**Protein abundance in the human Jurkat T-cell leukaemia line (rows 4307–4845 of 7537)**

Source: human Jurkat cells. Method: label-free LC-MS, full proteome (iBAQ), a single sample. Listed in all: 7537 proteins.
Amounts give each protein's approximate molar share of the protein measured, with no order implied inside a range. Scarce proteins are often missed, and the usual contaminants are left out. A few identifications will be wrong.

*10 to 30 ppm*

| Symbol | Protein |
| --- | --- |
| AAGAB | Alpha- and gamma-adaptin-binding protein p34 |
| ABAT | 4-aminobutyrate aminotransferase, mitochondrial |
| ABCB10 | ATP-binding cassette sub-family B member 10, mitochondrial |
| ACOX3 | Peroxisomal acyl-coenzyme A oxidase 3 |
| AGFG2 | Arf-GAP domain and FG repeat-containing protein 2 |
| AGPAT1 | 1-acyl-sn-glycerol-3-phosphate acyltransferase alpha |
| AGPAT5 | 1-acyl-sn-glycerol-3-phosphate acyltransferase epsilon |
| AKAP8 | A-kinase anchor protein 8 |
| ALG9 | Alpha-1,2-mannosyltransferase ALG9 |
| ANAPC2 | Anaphase-promoting complex subunit 2 |
| ARHGAP26 | Rho GTPase-activating protein 26 |
| ARID4B | AT-rich interactive domain-containing protein 4B |
| ARL14EP | ARL14 effector protein |
| ARL5B | ADP-ribosylation factor-like protein 5B |
| ARMC8 | Armadillo repeat-containing protein 8 |
| ARPIN | Arpin |
| ARSA | Arylsulfatase A |
| ASL | Argininosuccinate lyase |
| ASPH | Aspartyl/asparaginyl beta-hydroxylase |
| ATAT1 | Alpha-tubulin N-acetyltransferase 1 |
| ATF7 | Cyclic AMP-dependent transcription factor ATF-7 |
| ATG13 | Autophagy-related protein 13 |
| ATL2 | Atlastin-2 |
| ATPAF1 | ATP synthase mitochondrial F1 complex assembly factor 1 |
| AUH | Methylglutaconyl-CoA hydratase, mitochondrial |
| AURKB | Aurora kinase B |
| BLOC1S3 | Biogenesis of lysosome-related organelles complex 1 subunit 3 |
| BMP2K | BMP-2-inducible protein kinase |
| BMS1 | Ribosome biogenesis protein BMS1 homolog |
| BRAP | BRCA1-associated protein |
| BRD7 | Bromodomain-containing protein 7 |
| C1orf174 | UPF0688 protein C1orf174 |
| C1orf198 | Uncharacterized protein C1orf198 |
| C1orf52 | UPF0690 protein C1orf52 |
| C2CD2L | Phospholipid transfer protein C2CD2L |
| CAP2 | Adenylyl cyclase-associated protein 2 |
| CARMIL2 | Capping protein, Arp2/3 and myosin-I linker protein 2 |
| CASP8 | Caspase-8 |
| CBR3 | Carbonyl reductase [NADPH] 3 |
| CCDC88A | Girdin |
| CCDC90B | Coiled-coil domain-containing protein 90B, mitochondrial |
| CCNC | Cyclin-C |
| CDAN1 | Codanin-1 |
| CDC25C | M-phase inducer phosphatase 3 |
| CDK13 | Cyclin-dependent kinase 13 |
| CDK17 | Cyclin-dependent kinase 17 |
| CDK8 | Cyclin-dependent kinase 8 |
| CDT1 | DNA replication factor Cdt1 |
| CEBPZ | CCAAT/enhancer-binding protein zeta |
| CEP85 | Centrosomal protein of 85 kDa |
| CHEK2 | Serine/threonine-protein kinase Chk2 |
| CNOT4 | CCR4-NOT transcription complex subunit 4 |
| COG1 | Conserved oligomeric Golgi complex subunit 1 |
| COMMD4 | COMM domain-containing protein 4 |
| CYP20A1 | Cytochrome P450 20A1 |
| CYP4F22 | Ultra-long-chain fatty acid omega-hydroxylase |
| DENND11 | DENN domain-containing protein 11 |
| DGKH | Diacylglycerol kinase eta |
| DGUOK | Deoxyguanosine kinase, mitochondrial |
| DHCR24 | Delta(24)-sterol reductase |
| DHODH | Dihydroorotate dehydrogenase (quinone), mitochondrial |
| DHRS1 | Dehydrogenase/reductase SDR family member 1 |
| DHX37 | Probable ATP-dependent RNA helicase DHX37 |
| DMXL2 | DmX-like protein 2 |
| DNAJB6 | DnaJ homolog subfamily B member 6 |
| DNAJC11 | DnaJ homolog subfamily C member 11 |
| DOCK11 | Dedicator of cytokinesis protein 11 |
| DOK2 | Docking protein 2 |
| DSP | Desmoplakin |
| DYM | Dymeclin |
| ECE1 | Endothelin-converting enzyme 1 |
| ECSIT | Evolutionarily conserved signaling intermediate in Toll pathway, mitochondrial |
| EEF1AKMT1 | EEF1A lysine methyltransferase 1 |
| EFCAB5 | EF-hand calcium-binding domain-containing protein 5 |
| ELF2 | ETS-related transcription factor Elf-2 |
| ELOVL1 | Very long chain fatty acid elongase 1 |
| EML3 | Echinoderm microtubule-associated protein-like 3 |
| ENAH | Protein enabled homolog |
| ERC1 | ELKS/Rab6-interacting/CAST family member 1 |
| ERCC4 | DNA repair endonuclease XPF |
| ESS2 | Splicing factor ESS-2 homolog |
| FAM111A | Serine protease FAM111A |
| FAM234B | Protein FAM234B |
| FAM76A | Protein FAM76A |
| FAM98A | Protein FAM98A |
| FBXL20 | F-box/LRR-repeat protein 20 |
| FMR1 | Fragile X messenger ribonucleoprotein 1 |
| FOXJ3 | Forkhead box protein J3 |
| FOXP1 | Forkhead box protein P1 |
| GALNS | N-acetylgalactosamine-6-sulfatase |
| GALNT12 | Polypeptide N-acetylgalactosaminyltransferase 12 |
| GCC2 | GRIP and coiled-coil domain-containing protein 2 |
| GCFC2 | Intron Large complex component GCFC2 |
| GCH1 | GTP cyclohydrolase 1 |
| GFM2 | Ribosome-releasing factor 2, mitochondrial |
| GID8 | Glucose-induced degradation protein 8 homolog |
| GIPC1 | PDZ domain-containing protein GIPC1 |
| GNG4 | Guanine nucleotide-binding protein G(I)/G(S)/G(O) subunit gamma-4 |
| GNL2 | Nucleolar GTP-binding protein 2 |
| GPATCH4 | G patch domain-containing protein 4 |
| GPATCH8 | G patch domain-containing protein 8 |
| GPR180 | Integral membrane protein GPR180 |
| GPS2 | G protein pathway suppressor 2 |
| GRAP | GRB2-related adapter protein |
| GTPBP10 | GTP-binding protein 10 |
| GXYLT1 | Glucoside xylosyltransferase 1 |
| HACD2 | Very-long-chain (3R)-3-hydroxyacyl-CoA dehydratase 2 |
| HAX1 | HCLS1-associated protein X-1 |
| HECTD1 | E3 ubiquitin-protein ligase HECTD1 |
| HELZ | Probable helicase with zinc finger domain |
| HERC5 | E3 ISG15--protein ligase HERC5 |
| HSP90AA4P | Putative heat shock protein HSP 90-alpha A4 |
| HSPBAP1 | HSPB1-associated protein 1 |
| HTRA2 | Serine protease HTRA2, mitochondrial |
| IGBP1 | Immunoglobulin-binding protein 1 |
| IL17RA | Interleukin-17 receptor A |
| INPP5B | Type II inositol 1,4,5-trisphosphate 5-phosphatase |
| INTS1 | Integrator complex subunit 1 |
| INTS4 | Integrator complex subunit 4 |
| JAK1 | Tyrosine-protein kinase JAK1 |
| JAM3 | Junctional adhesion molecule C |
| KANSL3 | KAT8 regulatory NSL complex subunit 3 |
| KCTD9 | BTB/POZ domain-containing protein KCTD9 |
| KEAP1 | Kelch-like ECH-associated protein 1 |
| KHDRBS3 | KH domain-containing, RNA-binding, signal transduction-associated protein 3 |
| KIF23 | Kinesin-like protein KIF23 |
| KLF12 | Krueppel-like factor 12 |
| KNL1 | Outer kinetochore KNL1 complex subunit KNL1 |
| KRI1 | Protein KRI1 homolog |
| KYNU | Kynureninase |
| LAGE3 | EKC/KEOPS complex subunit LAGE3 |
| LENG8 | Leukocyte receptor cluster member 8 |
| LIMA1 | LIM domain and actin-binding protein 1 |
| LIPT2 | Octanoyl-[acyl-carrier-protein]:protein N-octanoyltransferase LIPT2, mitochondrial |
| LMO7 | LIM domain only protein 7 |
| LRCH3 | DISP complex protein LRCH3 |
| LRCH4 | Leucine-rich repeat and calponin homology domain-containing protein 4 |
| LRRC41 | Leucine-rich repeat-containing protein 41 |
| MACF1 | Microtubule-actin cross-linking factor 1, isoforms 1/2/3/4/5 |
| MAP3K2 | Mitogen-activated protein kinase kinase kinase 2 |
| MARF1 | Meiosis regulator and mRNA stability factor 1 |
| MARS2 | Methionine--tRNA ligase, mitochondrial |
| MBTD1 | MBT domain-containing protein 1 |
| MDC1 | Mediator of DNA damage checkpoint protein 1 |
| MDN1 | Midasin |
| MED12 | Mediator of RNA polymerase II transcription subunit 12 |
| MEF2A | Myocyte-specific enhancer factor 2A |
| METAP2 | Methionine aminopeptidase 2 |
| METTL15 | 12S rRNA N(4)-cytidine methyltransferase METTL15 |
| MFGE8 | Lactadherin |
| MFN1 | Mitofusin-1 |
| MIB1 | E3 ubiquitin-protein ligase MIB1 |
| MICU1 | Calcium uptake protein 1, mitochondrial |
| MLLT1 | Protein ENL |
| MLYCD | Malonyl-CoA decarboxylase, mitochondrial |
| MRPL24 | Large ribosomal subunit protein uL24m |
| MSH6 | DNA mismatch repair protein Msh6 |
| MTCH1 | Mitochondrial carrier homolog 1 |
| MTIF3 | Translation initiation factor IF-3, mitochondrial |
| MTM1 | Myotubularin |
| MTMR2 | Phosphatidylinositol-3,5-bisphosphate 3-phosphatase MTMR2 |
| MTMR6 | Phosphatidylinositol-3,5-bisphosphate 3-phosphatase MTMR6 |
| MTSS2 | Protein MTSS 2 |
| MYO1D | Unconventional myosin-Id |
| MZT2A/MZT2B | Mitotic-spindle organizing protein 2A |
| NAGPA | N-acetylglucosamine-1-phosphodiester alpha-N-acetylglucosaminidase |
| NBEAL2 | Neurobeachin-like protein 2 |
| NCK2 | Cytoplasmic protein NCK2 |
| NDC80 | Kinetochore protein NDC80 homolog |
| NDUFA11 | NADH dehydrogenase [ubiquinone] 1 alpha subcomplex subunit 11 |
| NFKBIA | NF-kappa-B inhibitor alpha |
| NOC4L | Nucleolar complex protein 4 homolog |
| NOP14 | Nucleolar protein 14 |
| NSD3 | Histone-lysine N-methyltransferase NSD3 |
| NSUN4 | 5-cytosine rRNA methyltransferase NSUN4 |
| NSUN6 | tRNA (cytosine(72)-C(5))-methyltransferase NSUN6 |
| NUDT19 | Acyl-coenzyme A diphosphatase NUDT19 |
| NUP160 | Nuclear pore complex protein Nup160 |
| NUP37 | Nucleoporin Nup37 |
| OAS2 | 2'-5'-oligoadenylate synthase 2 |
| OBI1 | ORC ubiquitin ligase 1 |
| OCLN | Occludin |
| OPLAH | 5-oxoprolinase |
| OSBPL2 | Oxysterol-binding protein-related protein 2 |
| P2RY8 | S-geranylgeranyl-glutathione receptor P2RY8 |
| PARP2 | Poly [ADP-ribose] polymerase 2 |
| PATZ1 | POZ-, AT hook-, and zinc finger-containing protein 1 |
| PAXBP1 | PAX3- and PAX7-binding protein 1 |
| PHC3 | Polyhomeotic-like protein 3 |
| PHF13 | PHD finger protein 13 |
| PHF3 | PHD finger protein 3 |
| PHF8 | Histone lysine demethylase PHF8 |
| PHKA1 | Phosphorylase b kinase regulatory subunit alpha, skeletal muscle isoform |
| PHKG2 | Phosphorylase b kinase gamma catalytic chain, liver/testis isoform |
| PHLDA3 | Pleckstrin homology-like domain family A member 3 |
| PIAS1 | E3 SUMO-protein ligase PIAS1 |
| PIGU | GPI-anchor transamidase component PIGU |
| PIP4P2 | Type 2 phosphatidylinositol 4,5-bisphosphate 4-phosphatase |
| PJA2 | E3 ubiquitin-protein ligase Praja-2 |
| PLCB3 | 1-phosphatidylinositol 4,5-bisphosphate phosphodiesterase beta-3 |
| PLEKHF2 | Pleckstrin homology domain-containing family F member 2 |
| PLOD3 | Multifunctional procollagen lysine hydroxylase and glycosyltransferase LH3 |
| PLSCR1 | Phospholipid scramblase 1 |
| PLXNB2 | Plexin-B2 |
| POFUT1 | GDP-fucose protein O-fucosyltransferase 1 |
| POLR2I | DNA-directed RNA polymerase II subunit RPB9 |
| POP5 | Ribonuclease P/MRP protein subunit POP5 |
| PPOX | Protoporphyrinogen oxidase |
| PPP1R21 | Protein phosphatase 1 regulatory subunit 21 |
| PREX1 | Phosphatidylinositol 3,4,5-trisphosphate-dependent Rac exchanger 1 protein |
| PRPF18 | Pre-mRNA-splicing factor 18 |
| PSD4 | PH and SEC7 domain-containing protein 4 |
| PSME4 | Proteasome activator complex subunit 4 |
| PSRC1 | Proline/serine-rich coiled-coil protein 1 |
| PTBP2 | Polypyrimidine tract-binding protein 2 |
| PTEN | Phosphatidylinositol 3,4,5-trisphosphate 3-phosphatase and dual-specificity protein phosphatase PTEN |
| PTPN9 | Tyrosine-protein phosphatase non-receptor type 9 |
| PTPRA | Receptor-type tyrosine-protein phosphatase alpha |
| PXMP2 | Peroxisomal membrane protein 2 |
| PYGO2 | Pygopus homolog 2 |
| QRSL1 | Glutamyl-tRNA(Gln) amidotransferase subunit A, mitochondrial |
| RAB12 | Ras-related protein Rab-12 |
| RAB3IP | Rab-3A-interacting protein |
| RABEPK | Rab9 effector protein with kelch motifs |
| RAD17 | Cell cycle checkpoint protein RAD17 |
| RAD51C | DNA repair protein RAD51 homolog 3 |
| RAPGEF6 | Rap guanine nucleotide exchange factor 6 |
| RBM5 | RNA-binding protein 5 |
| RNF220 | E3 ubiquitin-protein ligase RNF220 |
| RNF31 | E3 ubiquitin-protein ligase RNF31 |
| ROGDI | Protein rogdi homolog |
| SAMD1 | Sterile alpha motif domain-containing protein 1 |
| SCFD2 | Sec1 family domain-containing protein 2 |
| SCO2 | Protein SCO2 homolog, mitochondrial |
| SCRN3 | Secernin-3 |
| SETD1A | Histone-lysine N-methyltransferase SETD1A |
| SETD7 | Histone-lysine N-methyltransferase SETD7 |
| SIL1 | Nucleotide exchange factor SIL1 |
| SLC25A12 | Electrogenic aspartate/glutamate antiporter SLC25A12, mitochondrial |
| SLC25A42 | Mitochondrial coenzyme A transporter SLC25A42 |
| SLC2A1 | Solute carrier family 2, facilitated glucose transporter member 1 |
| SLC41A3 | Solute carrier family 41 member 3 |
| SLC6A6 | Sodium- and chloride-dependent taurine transporter |
| SLFN11 | Schlafen family member 11 |
| SMAP1 | Stromal membrane-associated protein 1 |
| SMC5 | Structural maintenance of chromosomes protein 5 |
| SMG6 | Telomerase-binding protein EST1A |
| SNX15 | Sorting nexin-15 |
| SORBS3 | Vinexin |
| SORL1 | Sortilin-related receptor |
| SOX4 | Transcription factor SOX-4 |
| SPINT1 | Kunitz-type protease inhibitor 1 |
| SRFBP1 | Serum response factor-binding protein 1 |
| STX16 | Syntaxin-16 |
| SUPT20H | Transcription factor SPT20 homolog |
| SYNRG | Synergin gamma |
| TANK | TRAF family member-associated NF-kappa-B activator |
| TASP1 | Threonine aspartase 1 |
| TBC1D13 | TBC1 domain family member 13 |
| TBC1D17 | TBC1 domain family member 17 |
| TDRD3 | Tudor domain-containing protein 3 |
| TGFBRAP1 | Transforming growth factor-beta receptor-associated protein 1 |
| THTPA | Thiamine-triphosphatase |
| TIMM10B | Mitochondrial import inner membrane translocase subunit Tim10 B |
| TIMM23/TIMM23B | Mitochondrial import inner membrane translocase subunit Tim23 |
| TMEM120A | Transmembrane protein 120A |
| TMEM237 | Transmembrane protein 237 |
| TMT1A | Thiol S-methyltransferase TMT1A |
| TNFAIP3 | Tumor necrosis factor alpha-induced protein 3 |
| TOM1 | Target of Myb1 membrane trafficking protein |
| TOP3A | DNA topoisomerase 3-alpha |
| TOR1A | Torsin-1A |
| TOR1AIP2 | Torsin-1A-interacting protein 2 |
| TPM1 | Tropomyosin alpha-1 chain |
| TRABD | TraB domain-containing protein |
| TRAF2 | TNF receptor-associated factor 2 |
| TRIM21 | E3 ubiquitin-protein ligase TRIM21 |
| TRIM38 | E3 ubiquitin-protein ligase TRIM38 |
| TRIP4 | Activating signal cointegrator 1 |
| TSEN54 | tRNA-splicing endonuclease subunit Sen54 |
| TTC39C | Tetratricopeptide repeat protein 39C |
| TTF1 | Transcription termination factor 1 |
| TULP3 | Tubby-related protein 3 |
| TUT1 | Speckle targeted PIP5K1A-regulated poly(A) polymerase |
| TUT7 | Terminal uridylyltransferase 7 |
| TXNRD2 | Thioredoxin reductase 2, mitochondrial |
| UQCRH | Cytochrome b-c1 complex subunit 6, mitochondrial |
| USP38 | Ubiquitin carboxyl-terminal hydrolase 38 |
| UVRAG | UV radiation resistance-associated gene protein |
| VIPAS39 | Spermatogenesis-defective protein 39 homolog |
| VIRMA | Protein virilizer homolog |
| WASF1 | Actin-binding protein WASF1 |
| WDCP | WD repeat and coiled-coil-containing protein |
| WDR41 | WD repeat-containing protein 41 |
| WDR45B | WD repeat domain phosphoinositide-interacting protein 3 |
| WDR62 | WD repeat-containing protein 62 |
| WIZ | Protein Wiz |
| YTHDF1 | YTH domain-containing family protein 1 |
| ZBTB11 | Zinc finger and BTB domain-containing protein 11 |
| ZBTB21 | Zinc finger and BTB domain-containing protein 21 |
| ZC3H13 | Zinc finger CCCH domain-containing protein 13 |
| ZC3HC1 | Zinc finger C3HC-type protein 1 |
| ZFYVE1 | Zinc finger FYVE domain-containing protein 1 |
| ZHX2 | Zinc fingers and homeoboxes protein 2 |
| ZKSCAN1 | Zinc finger protein with KRAB and SCAN domains 1 |
| ZMIZ2 | Zinc finger MIZ domain-containing protein 2 |
| ZMYM2 | Zinc finger MYM-type protein 2 |
| ZMYM3 | Zinc finger MYM-type protein 3 |
| ZNF609 | Zinc finger protein 609 |
| ZNF687 | Zinc finger protein 687 |
| ZSWIM8 | Zinc finger SWIM domain-containing protein 8 |

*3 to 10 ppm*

| Gene | Protein |
| --- | --- |
| AATF | Protein AATF |
| ABCB8 | Mitochondrial potassium channel ATP-binding subunit |
| ABL1 | Tyrosine-protein kinase ABL1 |
| ACD | Adrenocortical dysplasia protein homolog |
| AEBP1 | Adipocyte enhancer-binding protein 1 |
| AGAP3 | Arf-GAP with GTPase, ANK repeat and PH domain-containing protein 3 |
| AGPAT2 | 1-acyl-sn-glycerol-3-phosphate acyltransferase beta |
| ALKBH4 | Alpha-ketoglutarate-dependent dioxygenase alkB homolog 4 |
| AP1S2 | AP-1 complex subunit sigma-2 |
| ARHGAP35 | Rho GTPase-activating protein 35 |
| ASCC3 | Activating signal cointegrator 1 complex subunit 3 |
| ATAD1 | Outer mitochondrial transmembrane helix translocase |
| ATG16L1 | Autophagy-related protein 16-1 |
| ATP23 | Mitochondrial inner membrane protease ATP23 homolog |
| ATP6V0A1 | V-type proton ATPase 116 kDa subunit a 1 |
| B3GLCT | Beta-1,3-glucosyltransferase |
| BBS2 | BBSome complex member BBS2 |
| BIN1 | Myc box-dependent-interacting protein 1 |
| BPHL | Serine hydrolase BPHL |
| BRAF | Serine/threonine-protein kinase B-raf |
| BSPRY | B box and SPRY domain-containing protein |
| CARS2 | Probable cysteine--tRNA ligase, mitochondrial |
| CD40LG | CD40 ligand |
| CDK5RAP2 | CDK5 regulatory subunit-associated protein 2 |
| CEP20 | Centrosomal protein 20 |
| COG2 | Conserved oligomeric Golgi complex subunit 2 |
| COG3 | Conserved oligomeric Golgi complex subunit 3 |
| COQ7 | NADPH-dependent 3-demethoxyubiquinone 3-hydroxylase, mitochondrial |
| CRADD | Death domain-containing protein CRADD |
| CRELD2 | Protein disulfide isomerase CRELD2 |
| CRTC2 | CREB-regulated transcription coactivator 2 |
| CSNK1D | Casein kinase I isoform delta |
| CTNNA2 | Catenin alpha-2 |
| DDX56 | Probable ATP-dependent RNA helicase DDX56 |
| DEGS1 | Sphingolipid delta(4)-desaturase DES1 |
| DENND3 | DENN domain-containing protein 3 |
| DGCR6L/DGCR6 | Protein DGCR6L |
| DNAJB14 | DnaJ homolog subfamily B member 14 |
| DNAJC21 | DnaJ homolog subfamily C member 21 |
| DPF3 | Zinc finger protein DPF3 |
| DPH2 | 2-(3-amino-3-carboxypropyl)histidine synthase subunit 2 |
| DUS2 | tRNA-dihydrouridine(20) synthase [NAD(P)+]-like |
| E2F4 | Transcription factor E2F4 |
| EEF2K | Eukaryotic elongation factor 2 kinase |
| ENOSF1 | Mitochondrial enolase superfamily member 1 |
| EPHX1 | Epoxide hydrolase 1 |
| ERLEC1 | Endoplasmic reticulum lectin 1 |
| ESF1 | ESF1 homolog |
| EYA3 | Protein phosphatase EYA3 |
| FAM117B | Protein FAM117B |
| FCHSD2 | F-BAR and double SH3 domains protein 2 |
| FITM2 | Acyl-coenzyme A diphosphatase FITM2 |
| FKBPL | FK506-binding protein-like |
| FRA10AC1 | Protein FRA10AC1 |
| FUT8 | Alpha-(1,6)-fucosyltransferase |
| GALK2 | N-acetylgalactosamine kinase |
| GDAP2 | Ganglioside-induced differentiation-associated protein 2 |
| GDE1 | Glycerophosphodiester phosphodiesterase 1 |
| GGA3 | ADP-ribosylation factor-binding protein GGA3 |
| GM2A | Ganglioside GM2 activator |
| GOLGB1 | Golgin subfamily B member 1 |
| GPAT4 | Glycerol-3-phosphate acyltransferase 4 |
| GPATCH1 | G patch domain-containing protein 1 |
| GPR89A/GPR89B | Golgi pH regulator A |
| GPSM1 | G-protein-signaling modulator 1 |
| GSTM2 | Glutathione S-transferase Mu 2 |
| GYG1 | Glycogenin-1 |
| H7C417 | CRAL-TRIO domain-containing protein |
| HAUS2 | HAUS augmin-like complex subunit 2 |
| HENMT1 | Small RNA 2'-O-methyltransferase |
| HMMR | Hyaluronan mediated motility receptor |
| HOMER3 | Homer protein homolog 3 |
| IFT122 | Intraflagellar transport protein 122 homolog |
| INTS6 | Integrator complex subunit 6 |
| IRAG2 | Inositol 1,4,5-triphosphate receptor associated 2 |
| IRS1 | Insulin receptor substrate 1 |
| ISG20 | Interferon-stimulated gene 20 kDa protein |
| ITFG2 | KICSTOR complex protein ITFG2 |
| ITM2A | Integral membrane protein 2A |
| ITPK1 | Inositol-tetrakisphosphate 1-kinase |
| ITSN1 | Intersectin-1 |
| JPH1 | Junctophilin-1 |
| KBTBD2 | Kelch repeat and BTB domain-containing protein 2 |
| KDM8 | Bifunctional peptidase and arginyl-hydroxylase JMJD5 |
| KIF21B | Kinesin-like protein KIF21B |
| KIF3B | Kinesin-like protein KIF3B |
| LETMD1 | LETM1 domain-containing protein 1 |
| LIME1 | Lck-interacting transmembrane adapter 1 |
| LSM14B | Protein LSM14 homolog B |
| MAML1 | Mastermind-like protein 1 |
| MAN1A2 | Mannosyl-oligosaccharide 1,2-alpha-mannosidase IB |
| MAP4K2 | Mitogen-activated protein kinase kinase kinase kinase 2 |
| MFSD6 | Major facilitator superfamily domain-containing protein 6 |
| MINPP1 | Multiple inositol polyphosphate phosphatase 1 |
| MLX | Max-like protein X |
| MMS22L | Protein MMS22-like |
| MOB2 | MOB kinase activator 2 |
| MPHOSPH10 | U3 small nucleolar ribonucleoprotein protein MPP10 |
| MRPL50 | Large ribosomal subunit protein mL50 |
| MRPS12 | Small ribosomal subunit protein uS12m |
| MRPS18C | Small ribosomal subunit protein bS18m |
| MSH2 | DNA mismatch repair protein Msh2 |
| MSI2 | RNA-binding protein Musashi homolog 2 |
| MSRA | Mitochondrial peptide methionine sulfoxide reductase |
| MTR | Methionine synthase |
| MTRR | Methionine synthase reductase |
| MYL6B | Myosin light chain 6B |
| NAAA | N-acylethanolamine-hydrolyzing acid amidase |
| NCDN | Neurochondrin |
| NCKIPSD | NCK-interacting protein with SH3 domain |
| NCOR2 | Nuclear receptor corepressor 2 |
| NDRG2 | Protein NDRG2 |
| NDUFAF5 | Arginine-hydroxylase NDUFAF5, mitochondrial |
| NDUFAF7 | Protein arginine methyltransferase NDUFAF7, mitochondrial |
| NDUFB5 | NADH dehydrogenase [ubiquinone] 1 beta subcomplex subunit 5, mitochondrial |
| NDUFC2/NDUFC2-KCTD14 | NADH dehydrogenase [ubiquinone] 1 subunit C2 |
| NEK1 | Serine/threonine-protein kinase Nek1 |
| NLRX1 | NLR family member X1 |
| NOA1 | Nitric oxide-associated protein 1 |
| NUDT18 | 8-oxo-dGDP phosphatase NUDT18 |
| OSBPL3 | Oxysterol-binding protein-related protein 3 |
| OSBPL5 | Oxysterol-binding protein-related protein 5 |
| OXA1L | Mitochondrial inner membrane protein OXA1L |
| PAAT | ATPase PAAT |
| PAGR1 | PAXIP1-associated glutamate-rich protein 1 |
| PALLD | Palladin |
| PAN3 | PAN2-PAN3 deadenylation complex subunit PAN3 |
| PARP10 | Protein mono-ADP-ribosyltransferase PARP10 |
| PBX2 | Pre-B-cell leukemia transcription factor 2 |
| PIGK | GPI-anchor transamidase |
| PIK3CD | Phosphatidylinositol 4,5-bisphosphate 3-kinase catalytic subunit delta isoform |
| PKMYT1 | Membrane-associated tyrosine- and threonine-specific cdc2-inhibitory kinase |
| PLA2G15 | Lysosomal phospholipase A and acyltransferase |
| PLEKHA2 | Pleckstrin homology domain-containing family A member 2 |
| PNPLA6 | Patatin-like phospholipase domain-containing protein 6 |
| POLE | DNA polymerase epsilon catalytic subunit A |
| POLR1F | DNA-directed RNA polymerase I subunit RPA43 |
| PPFIA3 | Liprin-alpha-3 |
| PPP1R9B | Neurabin-2 |
| PPP4R3B | Serine/threonine-protein phosphatase 4 regulatory subunit 3B |
| QTRT2 | Queuine tRNA-ribosyltransferase accessory subunit 2 |
| RAB24 | Ras-related protein Rab-24 |
| RAB29 | Ras-related protein Rab-7L1 |
| RAB33B | Ras-related protein Rab-33B |
| RAD51 | DNA repair protein RAD51 homolog 1 |
| RAD54L2 | Helicase ARIP4 |
| RBM15B | Putative RNA-binding protein 15B |
| RBM19 | Probable RNA-binding protein 19 |
| RBM47 | RNA-binding protein 47 |
| RBSN | Rabenosyn-5 |
| RCHY1 | RING finger and CHY zinc finger domain-containing protein 1 |
| RECQL5 | ATP-dependent DNA helicase Q5 |
| RELCH | RAB11-binding protein RELCH |
| RHBDD2 | Rhomboid domain-containing protein 2 |
| RIPK3 | Receptor-interacting serine/threonine-protein kinase 3 |
| RMND5A | E3 ubiquitin-protein transferase RMND5A |
| RNF170 | E3 ubiquitin-protein ligase RNF170 |
| RSAD1 | Radical S-adenosyl methionine domain-containing protein 1, mitochondrial |
| RTN4IP1 | NAD(P)H oxidoreductase RTN4IP1, mitochondrial |
| SARDH | Sarcosine dehydrogenase, mitochondrial |
| SBF1 | Myotubularin-related protein 5 |
| SDSL | Serine dehydratase-like |
| SERGEF | Secretion-regulating guanine nucleotide exchange factor |
| SIPA1 | Signal-induced proliferation-associated protein 1 |
| SIRT6 | NAD-dependent protein deacylase sirtuin-6 |
| SLC25A20 | Mitochondrial carnitine/acylcarnitine carrier protein |
| SLC2A14/SLC2A3 | Solute carrier family 2, facilitated glucose transporter member 14 |
| SLC33A1 | Acetyl-coenzyme A transporter 1 |
| SLC4A7 | Sodium bicarbonate cotransporter 3 |
| SLX9 | Ribosome biogenesis protein SLX9 homolog |
| SMARCA2 | SWI/SNF-related matrix-associated actin-dependent regulator of chromatin subfamily A member 2 |
| SMPD4 | Sphingomyelin phosphodiesterase 4 |
| SNX10 | Sorting nexin-10 |
| SPATA33 | Spermatogenesis-associated protein 33 |
| SPG21 | Maspardin |
| SPRYD7 | SPRY domain-containing protein 7 |
| SPTY2D1 | Protein SPT2 homolog |
| SQLE | Squalene monooxygenase |
| SRF | Serum response factor |
| STARD7 | StAR-related lipid transfer protein 7, mitochondrial |
| STX18 | Syntaxin-18 |
| STXBP5 | Syntaxin-binding protein 5 |
| SUZ12 | Polycomb protein SUZ12 |
| SYNJ2 | Synaptojanin-2 |
| SYVN1 | E3 ubiquitin-protein ligase synoviolin |
| TAF5 | Transcription initiation factor TFIID subunit 5 |
| TAF7 | Transcription initiation factor TFIID subunit 7 |
| TCF19 | Transcription factor 19 |
| TCP11L1 | T-complex protein 11-like protein 1 |
| TDG | G/T mismatch-specific thymine DNA glycosylase |
| TEDC1 | Tubulin epsilon and delta complex protein 1 |
| TFAP4 | Transcription factor AP-4 |
| THG1L | Probable tRNA(His) guanylyltransferase |
| TJAP1 | Tight junction-associated protein 1 |
| TLE1 | Transducin-like enhancer protein 1 |
| TMEM192 | Transmembrane protein 192 |
| TMEM63A | Mechanosensitive cation channel TMEM63A |
| TMF1 | TATA element modulatory factor |
| TMLHE | Trimethyllysine dioxygenase, mitochondrial |
| TNPO2 | Transportin-2 |
| TNRC6B | Trinucleotide repeat-containing gene 6B protein |
| TP53BP2 | Apoptosis-stimulating of p53 protein 2 |
| TPM2 | Tropomyosin beta chain |
| TRAF5 | TNF receptor-associated factor 5 |
| TRAPPC10 | Trafficking protein particle complex subunit 10 |
| TRIM26 | Tripartite motif-containing protein 26 |
| TRIP11 | Thyroid receptor-interacting protein 11 |
| TRIT1 | tRNA dimethylallyltransferase |
| TRMT10A | tRNA methyltransferase 10 homolog A |
| TRMT13 | tRNA:m(4)X modification enzyme TRM13 homolog |
| TSEN2 | tRNA-splicing endonuclease subunit Sen2 |
| TTC9 | Tetratricopeptide repeat protein 9A |
| TUBGCP6 | Gamma-tubulin complex component 6 |
| TYMP | Thymidine phosphorylase |
| UBE2L6 | Ubiquitin/ISG15-conjugating enzyme E2 L6 |
| VPS50 | Syndetin |
| WDR4 | tRNA (guanine-N(7)-)-methyltransferase non-catalytic subunit WDR4 |
| WDR73 | Integrator complex assembly factor WDR73 |
| WEE1 | Wee1-like protein kinase |
| YIF1A | Protein YIF1A |
| ZDHHC20 | Palmitoyltransferase ZDHHC20 |
| ZFC3H1 | Zinc finger C3H1 domain-containing protein |
| ZFTRAF1 | Zinc finger TRAF-type-containing protein 1 |
| ZFYVE21 | Zinc finger FYVE domain-containing protein 21 |
| ZNF384 | Zinc finger protein 384 |
| ZNF451 | E3 SUMO-protein ligase ZNF451 |
| ZNF592 | Zinc finger protein 592 |
| ZNHIT3 | Zinc finger HIT domain-containing protein 3 |